## Plasmodium falciparum Ubiquitin-conjugating enzyme E2, putative (PF3D7_0921000.1) [Q8I2U3]

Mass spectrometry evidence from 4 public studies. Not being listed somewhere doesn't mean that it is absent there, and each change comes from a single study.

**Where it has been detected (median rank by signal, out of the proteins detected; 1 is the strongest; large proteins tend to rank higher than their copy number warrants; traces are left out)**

- stage V gametocytes: #490 of 2300 (1 study)
- asexual blood stage (Plasmodium falciparum with Homo sapiens): #1400 of 5900 (1 study)
- cultured cells: #1200 of 3800 (2 studies, 720 to 1800)
- gametocytes: #2100 of 4300 (1 study)

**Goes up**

- GD1 knockout vs wild type, day 5 [Plasmodium falciparum gametocytes in cultured human red blood cells]: 1.6x (n=5)